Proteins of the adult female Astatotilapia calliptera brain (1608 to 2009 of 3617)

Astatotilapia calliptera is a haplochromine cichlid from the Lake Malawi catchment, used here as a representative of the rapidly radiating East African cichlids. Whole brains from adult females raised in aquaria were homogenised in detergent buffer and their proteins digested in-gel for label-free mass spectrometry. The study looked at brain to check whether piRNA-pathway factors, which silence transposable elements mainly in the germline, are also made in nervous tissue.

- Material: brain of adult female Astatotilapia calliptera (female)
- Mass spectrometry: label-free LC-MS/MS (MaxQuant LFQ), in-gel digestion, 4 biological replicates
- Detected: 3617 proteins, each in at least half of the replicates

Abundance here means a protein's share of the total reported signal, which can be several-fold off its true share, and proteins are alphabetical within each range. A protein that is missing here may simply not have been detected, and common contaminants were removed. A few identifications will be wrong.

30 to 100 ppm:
Id	Protein id	Protein
abcb4	ENSACLP00000025203.1	ATP-binding cassette, sub-fam
ABI2	ENSACLP00000022231.1	abl interactor 2
acaa1	ENSACLP00000003773.1	acetyl-CoA acyltransferase 1
acot13	ENSACLP00000023649.1	acyl-CoA thioesterase 13
actl6a	ENSACLP00000028828.1	actin like 6A
ACTN4	ENSACLP00000021059.1	alpha-actinin-4-like
actr3	ENSACLP00000015249.1	actin-related protein 3
aida	ENSACLP00000035679.1	axin interactor, dorsalization
ak5	ENSACLP00000009359.1	adenylate kinase 5
akap8l	ENSACLP00000009240.1	A-kinase anchor protein 8-lik
alcamb	ENSACLP00000014250.1	CD166 antigen homolog
aldh3a1	ENSACLP00000030090.1	aldehyde dehydrogenase, dim
ANK2	ENSACLP00000013828.1	ankyrin 2
ap3d1	ENSACLP00000002557.1	adaptor related protein complex
api5	ENSACLP00000034241.1	apoptosis inhibitor 5
apoob	ENSACLP00000022089.1	MICOS complex subunit MIC26-lik
arhgef7a	ENSACLP00000001858.1	Rho guanine nucleotide exc
ARMC6	ENSACLP00000002926.1	armadillo repeat containing 6
armt1	ENSACLP00000028377.1	acidic residue methyltransfera
arpc5b	ENSACLP00000014558.1	actin related protein 2/3 co
asah1b	ENSACLP00000040140.1	N-acylsphingosine amidohydrol
asl	ENSACLP00000010989.1	argininosuccinate lyase
aspscr1	ENSACLP00000029202.1	ASPSCR1 tether for SLC2A4, UBX
asrgl1	ENSACLP00000021644.1	asparaginase and isoaspartyl pe
ASS1	ENSACLP00000017275.1	argininosuccinate synthase 1
astn1	ENSACLP00000006402.1	astrotactin 1
atp6ap2	ENSACLP00000040228.1	ATPase H+ transporting acces
atp6v0a2a	ENSACLP00000026454.1	V-type proton ATPase 116 kD
atxn10	ENSACLP00000005435.1	ataxin 10
auh	ENSACLP00000033980.1	AU RNA binding protein/enoyl-CoA
baiap2a	ENSACLP00000035572.1	brain-specific angiogenesis i
baiap3	ENSACLP00000008955.1	BAI1 associated protein 3
braf	ENSACLP00000019947.1	B-Raf proto-oncogene, serine/t
brox	ENSACLP00000014046.1	BRO1 domain and CAAX motif cont
bzw1a	ENSACLP00000021019.1	basic leucine zipper and W2 do
C12orf57	ENSACLP00000037503.1	chromosome 12 open reading
C17orf75	ENSACLP00000001532.1	chromosome 17 open reading f
c9	ENSACLP00000040053.1	complement C9
ca14	ENSACLP00000029647.1	carbonic anhydrase 14
ca4a	ENSACLP00000008603.1	carbonic anhydrase 4-like
cab39l	ENSACLP00000002219.1	calcium-binding protein 39-li
cacybp	ENSACLP00000039746.1	calcyclin binding protein
camk1a	ENSACLP00000017497.1	calcium/calmodulin-dependent
cast	ENSACLP00000018564.1	calpastatin
CDH2	ENSACLP00000032077.1	cadherin 2
cdipt	ENSACLP00000025463.1	CDP-diacylglycerol--inositol 3-p
chchd3a	ENSACLP00000036669.1	coiled-coil-helix-coiled-coi
chdh	ENSACLP00000029457.1	choline dehydrogenase
chmp2a	ENSACLP00000035074.1	charged multivesicular body prot
chmp3	ENSACLP00000031833.1	charged multivesicular body p
cluha	ENSACLP00000030589.1	clustered mitochondria homolo
cmbl	ENSACLP00000034455.1	carboxymethylenebutenolidase hom
comtb	ENSACLP00000031656.1	catechol-O-methyltransferase
cope	ENSACLP00000032113.1	coatomer protein complex subunit
COPS6	ENSACLP00000005690.1	COP9 signalosome subunit 6
cops7a	ENSACLP00000037325.1	COP9 signalosome subunit 7A
coro1a	ENSACLP00000035469.1	coronin-1A-like
coro2bb	ENSACLP00000021160.1	coronin 2B
cpne4b	ENSACLP00000030732.1	copine 4
cpox	ENSACLP00000041020.1	oxygen-dependent coproporphyr
cptp	ENSACLP00000027764.1	ceramide-1-phosphate transfer pro
crip2l	ENSACLP00000005013.1	cysteine-rich protein 2-like
CSDC2	ENSACLP00000028425.1	cold shock domain-containing pr
csnk1a1	ENSACLP00000009981.1	casein kinase 1 alpha 1
cspg5a	ENSACLP00000007418.1	chondroitin sulfate proteogl
ctbp1	ENSACLP00000011294.1	C-terminal-binding protein 1-l
cttnbp2	ENSACLP00000019404.1	cortactin binding protein 2
cyb5a	ENSACLP00000027268.1	cytochrome b5 type A (microsoma
dbi	ENSACLP00000009715.1	acyl-CoA-binding protein-like
dctn5	ENSACLP00000015104.1	dynactin subunit 5
ddhd2	ENSACLP00000002744.1	DDHD domain containing 2
ddx1	ENSACLP00000012992.1	DEAD-box helicase 1
ddx19	ENSACLP00000012669.1	ATP-dependent RNA helicase DDX1
ddx6	ENSACLP00000032748.1	DEAD-box helicase 6
decr1	ENSACLP00000024043.1	2,4-dienoyl-CoA reductase 1
dgkaa	ENSACLP00000034659.1	diacylglycerol kinase alpha-like
dhrs12	ENSACLP00000031060.1	dehydrogenase/reductase 12
dip2bb	ENSACLP00000001603.1	disco-interacting protein 2 ho
dlg4b	ENSACLP00000027470.1	discs large MAGUK scaffold
dnai1.2	ENSACLP00000016511.1	dynein axonemal intermediate
dnaja2a	ENSACLP00000031437.1	DnaJ heat shock protein fami
dnajb6b	ENSACLP00000000206.1	DnaJ heat shock protein famil
dpp9	ENSACLP00000034099.1	dipeptidyl peptidase 9-like
dynll2b	ENSACLP00000008315.1	dynein light chain 2, cytop
ECHDC1	ENSACLP00000028777.1	ethylmalonyl-CoA decarboxylas
efhd2	ENSACLP00000004823.1	EF-hand domain family member D
eif3f	ENSACLP00000005188.1	eukaryotic translation initiatio
emb	ENSACLP00000029690.1	embigin
enoph1	ENSACLP00000039275.1	enolase-phosphatase E1-lik
ENSACLP00000000123.1	ENSACLP00000000123.1	complement C1q-like protein 3
ENSACLP00000000223.1	ENSACLP00000000223.1	myosin light polypeptide 6-like
ENSACLP00000000623.1	ENSACLP00000000623.1	
ENSACLP00000001597.1	ENSACLP00000001597.1	
ENSACLP00000001849.1	ENSACLP00000001849.1	mitochondrial amidoxime-reducing component 1-lik
ENSACLP00000003783.1	ENSACLP00000003783.1	
ENSACLP00000004333.1	ENSACLP00000004333.1	prolyl-tRNA synthetase associated domain-contain
ENSACLP00000004351.1	ENSACLP00000004351.1	golgin subfamily B member 1-like
ENSACLP00000004505.1	ENSACLP00000004505.1	
ENSACLP00000004784.1	ENSACLP00000004784.1	calcium/calmodulin-dependent protein kinase type
ENSACLP00000006116.1	ENSACLP00000006116.1	ADP-ribosylation factor 1-like
ENSACLP00000006259.1	ENSACLP00000006259.1	
ENSACLP00000006820.1	ENSACLP00000006820.1	guanine nucleotide-binding protein G(I)/G(S)/G(O)
ENSACLP00000008378.1	ENSACLP00000008378.1	rap guanine nucleotide exchange factor 4-like
ENSACLP00000008420.1	ENSACLP00000008420.1	solute carrier family 35 member G2-like
ENSACLP00000008823.1	ENSACLP00000008823.1	
ENSACLP00000009560.1	ENSACLP00000009560.1	uncharacterized LOC113032450
ENSACLP00000010549.1	ENSACLP00000010549.1	
ENSACLP00000011012.1	ENSACLP00000011012.1	rho-related GTP-binding protein RhoA-D
ENSACLP00000011719.1	ENSACLP00000011719.1	ras-related protein Rab-37-like
ENSACLP00000011732.1	ENSACLP00000011732.1	protein CutA homolog
ENSACLP00000012337.1	ENSACLP00000012337.1	cytochrome b-c1 complex subunit 6, mitochondria
ENSACLP00000013998.1	ENSACLP00000013998.1	
ENSACLP00000014325.1	ENSACLP00000014325.1	
ENSACLP00000014954.1	ENSACLP00000014954.1	
ENSACLP00000015935.1	ENSACLP00000015935.1	
ENSACLP00000017225.1	ENSACLP00000017225.1	ferritin, middle subunit-like
ENSACLP00000017245.1	ENSACLP00000017245.1	
ENSACLP00000017398.1	ENSACLP00000017398.1	
ENSACLP00000018126.1	ENSACLP00000018126.1	ectonucleotide pyrophosphatase/phosphodiesterase f
ENSACLP00000018272.1	ENSACLP00000018272.1	thioredoxin-like
ENSACLP00000020123.1	ENSACLP00000020123.1	ras-related protein Rab-1B
ENSACLP00000020267.1	ENSACLP00000020267.1	plasma membrane calcium-transporting ATPase 1-lik
ENSACLP00000020802.1	ENSACLP00000020802.1	neuronal calcium sensor 1
ENSACLP00000021353.1	ENSACLP00000021353.1	protein phosphatase 2 catalytic subunit alpha
ENSACLP00000021573.1	ENSACLP00000021573.1	kinesin light chain 2
ENSACLP00000022678.1	ENSACLP00000022678.1	heterogeneous nuclear ribonucleoprotein L
ENSACLP00000025302.1	ENSACLP00000025302.1	
ENSACLP00000027689.1	ENSACLP00000027689.1	
ENSACLP00000027820.1	ENSACLP00000027820.1	mucin-5AC-like
ENSACLP00000028771.1	ENSACLP00000028771.1	ELAV-like protein 1
ENSACLP00000029079.1	ENSACLP00000029079.1	
ENSACLP00000029713.1	ENSACLP00000029713.1	
ENSACLP00000030839.1	ENSACLP00000030839.1	chondroitin sulfate proteoglycan 5-like
ENSACLP00000031188.1	ENSACLP00000031188.1	
ENSACLP00000032373.1	ENSACLP00000032373.1	
ENSACLP00000032958.1	ENSACLP00000032958.1	actin-related protein 2/3 complex subunit 5-like
ENSACLP00000033119.1	ENSACLP00000033119.1	MTSS1-like protein
ENSACLP00000033564.1	ENSACLP00000033564.1	phosphofurin acidic cluster sorting protein 2-lik
ENSACLP00000034875.1	ENSACLP00000034875.1	zyxin
ENSACLP00000035695.1	ENSACLP00000035695.1	glycine cleavage system H protein, mitochondrial
ENSACLP00000036408.1	ENSACLP00000036408.1	
ENSACLP00000036506.1	ENSACLP00000036506.1	protein kinase C delta
ENSACLP00000037520.1	ENSACLP00000037520.1	
entpd2b	ENSACLP00000040394.1	ectonucleoside triphosphate d
EPB41L2	ENSACLP00000010314.1	erythrocyte membrane protein
ephx1	ENSACLP00000026705.1	epoxide hydrolase 1, microsom
erc2	ENSACLP00000028909.1	ELKS/RAB6-interacting/CAST famil
erlin1	ENSACLP00000009272.1	ER lipid raft associated 1
etf1a	ENSACLP00000015243.1	eukaryotic translation terminat
exoc8	ENSACLP00000040950.1	exocyst complex component 8
faf1	ENSACLP00000004474.1	Fas associated factor 1
fam114a1	ENSACLP00000022055.1	family with sequence similar
fam136a	ENSACLP00000027065.1	family with sequence similar
fam49bb	ENSACLP00000005206.1	protein FAM49B
farsa	ENSACLP00000002538.1	phenylalanyl-tRNA synthetase su
fbxo41	ENSACLP00000030947.1	F-box protein 41
fhit	ENSACLP00000039933.1	fragile histidine triad diadenos
fnbp1b	ENSACLP00000040873.1	formin binding protein 1b
G6PD	ENSACLP00000005428.1	glucose-6-phosphate dehydrogena
gale	ENSACLP00000028574.1	UDP-galactose-4-epimerase
galk2	ENSACLP00000014231.1	galactokinase 2
GCA	ENSACLP00000037865.1	grancalcin-like
gmppaa	ENSACLP00000031862.1	GDP-mannose pyrophosphorylas
GNA13	ENSACLP00000015831.1	guanine nucleotide-binding prot
gng13b	ENSACLP00000012995.1	guanine nucleotide-binding pro
gorasp2	ENSACLP00000024001.1	Golgi reassembly-stacking p
gpc1b	ENSACLP00000040348.1	glypican-1-like
gpd1b	ENSACLP00000031336.1	glycerol-3-phosphate dehydrogenas
gpr158a	ENSACLP00000012393.1	G protein-coupled receptor 1
gpx1b	ENSACLP00000035656.1	glutathione peroxidase 1b
grm2b	ENSACLP00000018559.1	metabotropic glutamate recepto
grm3	ENSACLP00000035725.1	glutamate receptor, metabotropi
gucy1b1	ENSACLP00000029545.1	guanylate cyclase 1 soluble
hapln1b	ENSACLP00000012375.1	hyaluronan and proteoglycan lin
hdhd5	ENSACLP00000005692.1	haloacid dehalogenase like hydr
hesx1	ENSACLP00000014482.1	HESX homeobox 1
hibadha	ENSACLP00000002030.1	3-hydroxyisobutyrate dehydr
hmox2b	ENSACLP00000041042.1	heme oxygenase 2-like
hnrnpk	ENSACLP00000026822.1	heterogeneous nuclear ribonu
homer1b	ENSACLP00000005652.1	homer protein homolog 1-like
hprt1l	ENSACLP00000039194.1	hypoxanthine-guanine phosphor
hspbp1	ENSACLP00000010790.1	HSPA (Hsp70) binding protein
ift74	ENSACLP00000006649.1	intraflagellar transport 74
INPP5A	ENSACLP00000025492.1	inositol polyphosphate-5-phosph
ITM2A	ENSACLP00000035268.1	integral membrane protein 2A
jupa	ENSACLP00000028127.1	junction plakoglobin-like
kcna1a	ENSACLP00000003765.1	potassium voltage-gated chann
kcnc3a	ENSACLP00000014959.1	potassium voltage-gated chann
kctd12.2	ENSACLP00000036279.1	BTB/POZ domain-containing p
kctd12b	ENSACLP00000007524.1	potassium channel tetrameris
kdsr	ENSACLP00000033138.1	3-ketodihydrosphingosine reduct
khdrbs1b	ENSACLP00000018972.1	KH domain-containing, RNA-b
khsrp	ENSACLP00000030352.1	KH-type splicing regulatory prot
kif21a	ENSACLP00000031815.1	kinesin family member 21A
kpna3	ENSACLP00000000864.1	karyopherin subunit alpha 3
kpna4	ENSACLP00000022628.1	karyopherin subunit alpha 4
kyat1	ENSACLP00000041339.1	kynurenine aminotransferase 1
lgi2a	ENSACLP00000000624.1	leucine rich repeat LGI family
lingo1a	ENSACLP00000037255.1	leucine-rich repeat and immun
lmcd1	ENSACLP00000009104.1	LIM and cysteine rich domains
lonp1	ENSACLP00000029952.1	lon peptidase 1, mitochondrial
lrp1aa	ENSACLP00000003446.1	low density lipoprotein recep
lrpap1	ENSACLP00000021272.1	alpha-2-macroglobulin receptor-a
lrrc4bb	ENSACLP00000014326.1	leucine-rich repeat-containi
lrrc57	ENSACLP00000023296.1	leucine rich repeat containing
lsm4	ENSACLP00000033544.1	LSM4 homolog, U6 small nuclear
lztfl1	ENSACLP00000007345.1	leucine zipper transcription f
macrod1	ENSACLP00000024726.1	mono-ADP ribosylhydrolase 1
mal2	ENSACLP00000019929.1	mal, T cell differentiation prote
mao	ENSACLP00000017667.1	monoamine oxidase
map2k6	ENSACLP00000031168.1	dual specificity mitogen-activat
marcksb	ENSACLP00000017177.1	myristoylated alanine-rich C
mat2ab	ENSACLP00000036288.1	S-adenosylmethionine synthase
mbpa	ENSACLP00000002477.1	myelin basic protein-like
mfn2	ENSACLP00000006654.1	mitofusin 2
mgst3b	ENSACLP00000029479.1	microsomal glutathione S-transf
mical3a	ENSACLP00000009879.1	microtubule associated monoox
micu3a	ENSACLP00000038424.1	mitochondrial calcium uptake
mmab	ENSACLP00000039616.1	metabolism of cobalamin associa
mob4	ENSACLP00000034993.1	MOB-like protein phocein
msra	ENSACLP00000003135.1	methionine sulfoxide reductase
mtfr1l	ENSACLP00000024884.1	mitochondrial fission regulat
mthfd1b	ENSACLP00000005354.1	methylenetetrahydrofolate d
mtx1a	ENSACLP00000017796.1	metaxin-1-like
mtx3	ENSACLP00000005467.1	metaxin 3
mylz3	ENSACLP00000014269.1	myosin light chain 1
nae1	ENSACLP00000036742.1	NEDD8 activating enzyme E1 subun
nap1l4a	ENSACLP00000004076.1	nucleosome assembly protein 1
nbeaa	ENSACLP00000004932.1	neurobeachin a
neo1b	ENSACLP00000019899.1	neogenin 1b
nfs1	ENSACLP00000005846.1	NFS1 cysteine desulfurase
nit2	ENSACLP00000003200.1	nitrilase family member 2
nme3	ENSACLP00000011395.1	NME/NM23 nucleoside diphosphate
nomo	ENSACLP00000025634.1	nodal modulator 1-like
nos1	ENSACLP00000034149.1	nitric oxide synthase 1
nploc4	ENSACLP00000030960.1	NPL4 homolog, ubiquitin recogni
npm1b	ENSACLP00000020322.1	nucleophosmin 1b
nrbp1	ENSACLP00000034349.1	nuclear receptor-binding prote
nrbp2b	ENSACLP00000006439.1	nuclear receptor binding prote
ntm	ENSACLP00000002882.1	opioid-binding protein/cell adhesi
ntrk2a	ENSACLP00000027020.1	neurotrophic receptor tyrosin
nudt5	ENSACLP00000006401.1	nudix (nucleoside diphosphate
nudt9	ENSACLP00000011552.1	nudix hydrolase 9
ogal	ENSACLP00000028742.1	protein O-GlcNAcase-like
OSCP1	ENSACLP00000041345.1	organic solute carrier partner
oxsr1a	ENSACLP00000027973.1	serine/threonine-protein kin
pabpc1a	ENSACLP00000013789.1	poly(A) binding protein cytopl
papss2a	ENSACLP00000022829.1	bifunctional 3-phosphoadeno
PCDHAC2	ENSACLP00000012211.1	protocadherin alpha-C2-like
pcsk1	ENSACLP00000018387.1	proprotein convertase subtilis
pdcd10b	ENSACLP00000014766.1	programmed cell death protei
pdcd4a	ENSACLP00000031050.1	programmed cell death protein
pdcd5	ENSACLP00000008682.1	programmed cell death 5
pdcd6	ENSACLP00000029293.1	programmed cell death 6
PDE2A	ENSACLP00000010755.1	phosphodiesterase 2A
pdk3a	ENSACLP00000034028.1	pyruvate dehydrogenase kinase
pdp1	ENSACLP00000011325.1	pyruvate dehyrogenase phosphata
PDPR	ENSACLP00000029447.1	pyruvate dehydrogenase phosphat
pfdn2	ENSACLP00000020869.1	prefoldin subunit 2
pgp	ENSACLP00000023956.1	phosphoglycolate phosphatase
picalmb	ENSACLP00000014124.1	phosphatidylinositol-bindin
plaa	ENSACLP00000033455.1	phospholipase A2 activating prot
pls3	ENSACLP00000016100.1	plastin-3-like
pmm2	ENSACLP00000007225.1	phosphomannomutase 2-like
pmpca	ENSACLP00000031383.1	peptidase, mitochondrial proce
pnp5b	ENSACLP00000006763.1	purine nucleoside phosphorylase-
pnpo	ENSACLP00000035560.1	pyridoxamine 5-phosphate oxidase
PNPT1	ENSACLP00000035876.1	polyribonucleotide nucleotidy
ppih	ENSACLP00000033426.1	peptidylprolyl isomerase H
ppp1caa	ENSACLP00000035388.1	serine/threonine-protein phosp
ppp2ca	ENSACLP00000010545.1	serine/threonine-protein phos
prkacaa	ENSACLP00000033498.1	cAMP-dependent protein kinas
prkar1b	ENSACLP00000041196.1	protein kinase cAMP-dependent
prkcaa	ENSACLP00000003504.1	protein kinase C alpha
prkcsh	ENSACLP00000027052.1	protein kinase C substrate 80
prpf39	ENSACLP00000000411.1	pre-mRNA processing factor 39
psmd4a	ENSACLP00000015083.1	proteasome 26S subunit, non-
psme3	ENSACLP00000036978.1	proteasome activator subunit 3
ptges3a	ENSACLP00000004857.1	prostaglandin E synthase 3
ptgesl	ENSACLP00000000787.1	prostaglandin E synthase 2-li
ptgr2	ENSACLP00000011128.1	prostaglandin reductase 2
ptprz1b	ENSACLP00000005263.1	receptor-type tyrosine-prote
ptrhd1	ENSACLP00000001127.1	peptidyl-tRNA hydrolase domai
rab18b	ENSACLP00000022554.1	ras-related protein Rab-18-B
rab23	ENSACLP00000004226.1	RAB23, member RAS oncogene fam
rab42a	ENSACLP00000010959.1	RAB42, member RAS oncogene fa
rab5ab	ENSACLP00000010948.1	ras-related protein Rab-5A-l
rab5b	ENSACLP00000035455.1	RAB5B, member RAS oncogene fam
rabggtb	ENSACLP00000009282.1	Rab geranylgeranyltransferase
rap1gap2a	ENSACLP00000013357.1	RAP1 GTPase activating pro
rapgef2	ENSACLP00000017950.1	Rap guanine nucleotide exchange
rbbp4	ENSACLP00000006069.1	histone-binding protein RBBP4
rbm4.1	ENSACLP00000011293.1	RNA-binding protein 4.1-like
rbp5	ENSACLP00000035996.1	retinol-binding protein 1-like
reps1	ENSACLP00000039886.1	RALBP1 associated Eps domain
rhoaa	ENSACLP00000012848.1	ras homolog gene family, membe
rhoab	ENSACLP00000031158.1	rho-related GTP-binding protein
rnasekb	ENSACLP00000040056.1	ribonuclease, RNase K b
rp2	ENSACLP00000029966.1	RP2 activator of ARL3 GTPase
rpe	ENSACLP00000008087.1	ribulose-phosphate 3-epimerase
rpl14	ENSACLP00000008022.1	ribosomal protein L14
rpl17	ENSACLP00000014033.1	ribosomal protein L17
rpl31	ENSACLP00000041460.1	ribosomal protein L31
rpl5b	ENSACLP00000039401.1	ribosomal protein L5
rplp1	ENSACLP00000018587.1	ribosomal protein lateral sta
rps15	ENSACLP00000011735.1	ribosomal protein S15
rps21	ENSACLP00000012734.1	ribosomal protein S21
rps28	ENSACLP00000011788.1	ribosomal protein S28
rtcb	ENSACLP00000012280.1	RNA 2,3-cyclic phosphate and
safb	ENSACLP00000002880.1	scaffold attachment factor B
sbds	ENSACLP00000027605.1	SBDS ribosome maturation factor
sbf1	ENSACLP00000019050.1	SET binding factor 1
scfd1	ENSACLP00000025150.1	sec1 family domain containing
scgn	ENSACLP00000019785.1	secretagogin-like
scn1bb	ENSACLP00000002645.1	sodium voltage-gated channel be
scn2b	ENSACLP00000007048.1	sodium voltage-gated channel b
SCN8A	ENSACLP00000004652.1	sodium channel, voltage gated,
sephs1	ENSACLP00000038912.1	selenophosphate synthetase 1
SERPINB1	ENSACLP00000022149.1	leukocyte elastase inhib
sez6l2	ENSACLP00000009744.1	seizure related 6 homolog like
sftpbb	ENSACLP00000036375.1	prosaposin-like
sh3gl1b	ENSACLP00000032474.1	SH3 domain containing GRB2
si:ch211-106a19.1	ENSACLP00000037293.1	
si:ch211-168d1.3	ENSACLP00000020972.1	ras and Rab interac
si:ch211-175m2.5	ENSACLP00000021673.1	uncharacterized LOC
si:ch73-132f6.5	ENSACLP00000024038.1	
si:ch73-206p6.1	ENSACLP00000040722.1	phospholipid scrambla
si:dkey-183j2.10	ENSACLP00000021704.1	probable glutamate r
SIPA1	ENSACLP00000022673.1	signal-induced proliferation-a
slc22a23	ENSACLP00000031481.1	solute carrier family 22 me
slc25a10	ENSACLP00000032485.1	mitochondrial dicarboxylate
slc25a24	ENSACLP00000002587.1	calcium-binding mitochondri
SLC2A1	ENSACLP00000001339.1	solute carrier family 2, facilit
SLC4A7	ENSACLP00000013480.1	solute carrier family 4 membe
slc8a4b	ENSACLP00000031809.1	sodium/calcium exchanger 1-li
slc9a3r1b	ENSACLP00000011714.1	Na(+)/H(+) exchange regula
smc1al	ENSACLP00000007077.1	structural maintenance of chr
SMIM18	ENSACLP00000017507.1	small integral membrane prote
smx5	ENSACLP00000036470.1	LSM2 homolog, U6 small nuclear
SNAP25	ENSACLP00000028386.1	synaptosomal-associated prote
snrpa1	ENSACLP00000000023.1	small nuclear ribonucleoprotein p
snrpg	ENSACLP00000009255.1	small nuclear ribonucleoprote
snu13a	ENSACLP00000021579.1	small nuclear ribonucleoprotei
spag9a	ENSACLP00000003444.1	C-Jun-amino-terminal kinase-in
spcs2	ENSACLP00000015028.1	signal peptidase complex subunit 2
SRCIN1	ENSACLP00000032534.1	SRC kinase signaling inhibitor
srsf4	ENSACLP00000005353.1	serine and arginine rich splici
srsf5b	ENSACLP00000039182.1	serine/arginine-rich splicin
srsf9	ENSACLP00000023120.1	serine and arginine rich splic
stat1a	ENSACLP00000019938.1	signal transducer and activat
stim1a	ENSACLP00000002287.1	stromal interaction molecule 1-
stt3a	ENSACLP00000039747.1	STT3 oligosaccharyltransferase
sub1b	ENSACLP00000024802.1	SUB1 regulator of transcription b
suclg2	ENSACLP00000025204.1	succinate-CoA ligase GDP-form
surf4	ENSACLP00000016660.1	surfeit 4
sv2bb	ENSACLP00000024439.1	synaptic vesicle glycoprotein 2
syt3	ENSACLP00000035086.1	synaptotagmin 3
tagln3b	ENSACLP00000038768.1	abhydrolase domain containing
tardbp	ENSACLP00000020538.1	TAR DNA-binding protein 43-li
tbc1d17	ENSACLP00000034664.1	TBC1 domain family member 17
tes	ENSACLP00000018317.1	testin LIM domain protein
timm13	ENSACLP00000031273.1	translocase of inner mitochondri
tiprl	ENSACLP00000036477.1	TOR signaling pathway regulator
tmed2	ENSACLP00000036428.1	transmembrane p24 trafficking p
tmem11	ENSACLP00000010874.1	transmembrane protein 11
tmem30ab	ENSACLP00000017099.1	cell cycle control protein
tmem35	ENSACLP00000001004.1	transmembrane protein 35A
TNS1	ENSACLP00000013344.1	tensin 1
tomm22	ENSACLP00000025948.1	translocase of outer mitochon
tpd52l2b	ENSACLP00000012966.1	tpd52 like 2b
tppp3	ENSACLP00000035684.1	tubulin polymerization-promoti
trappc3	ENSACLP00000003055.1	trafficking protein particle
trim35-28	ENSACLP00000039186.1	zinc-binding protein A33-l
trim3a	ENSACLP00000037104.1	tripartite motif-containing pro
tsfm	ENSACLP00000000179.1	Ts translation elongation factor
tsg101a	ENSACLP00000001839.1	tumor susceptibility 101
tsta3	ENSACLP00000036568.1	tissue specific transplantation
txndc12	ENSACLP00000010011.1	thioredoxin domain containing
u2af2a	ENSACLP00000032773.1	U2 small nuclear RNA auxilia
uba2	ENSACLP00000030559.1	ubiquitin-like modifier activating
UFC1	ENSACLP00000028639.1	ubiquitin-fold modifier conjugat
ufd1l	ENSACLP00000016358.1	ubiquitin recognition factor
ugdh	ENSACLP00000022913.1	UDP-glucose 6-dehydrogenase
unm_hu7910	ENSACLP00000028283.1	aspartate beta-hydroxylas
uqcc1	ENSACLP00000019544.1	ubiquinol-cytochrome-c reductase c
VAMP3	ENSACLP00000009650.1	vesicle associated membrane pr
vps26b	ENSACLP00000013525.1	VPS26, retromer complex compo
vps28	ENSACLP00000024737.1	VPS28 subunit of ESCRT-I
vta1	ENSACLP00000019905.1	vesicle trafficking 1
wasf1	ENSACLP00000024980.1	WASP family member 1
wdr44	ENSACLP00000024386.1	WD repeat domain 44
wipf2b	ENSACLP00000022599.1	WAS/WASL interacting protein fami
XPO1	ENSACLP00000022468.1	exportin-1
zgc:101858	ENSACLP00000032970.1	3-oxoacyl-
zgc:109949	ENSACLP00000000617.1	riboflavin-binding protein
zgc:110319	ENSACLP00000016355.1	NFU1 iron-sulfur cluster
zgc:123105	ENSACLP00000036116.1	putative monooxygenase p3
zgc:153031	ENSACLP00000006486.1	dihydrofolate reductase-l
zgc:153704	ENSACLP00000027226.1	lipocalin-like
zgc:162816	ENSACLP00000026748.1	D-threo-3-hydroxyasparta
zgc:163014	ENSACLP00000034693.1	acyl-CoA-binding domain-
zgc:85777	ENSACLP00000034743.1	probable acyl-CoA dehydrog